SPAC222.13c (Probable 6-phosphofructo-2-kinase C222.13c) in Schizosaccharomyces pombe

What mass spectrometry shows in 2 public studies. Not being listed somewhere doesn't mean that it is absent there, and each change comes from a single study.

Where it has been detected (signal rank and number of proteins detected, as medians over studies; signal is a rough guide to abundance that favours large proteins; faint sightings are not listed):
cultured cells  #2200 of 3600 (1 study)

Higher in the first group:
phosphate-free medium for 8 h vs before starvation [Schizosaccharomyces pombe whole-cell lysates]: 1.3x
phosphate-free medium for 12 h vs before starvation [Schizosaccharomyces pombe whole-cell lysates]: 1.4x
phosphate-free medium for 24 h vs before starvation [Schizosaccharomyces pombe whole-cell lysates]: 1.4x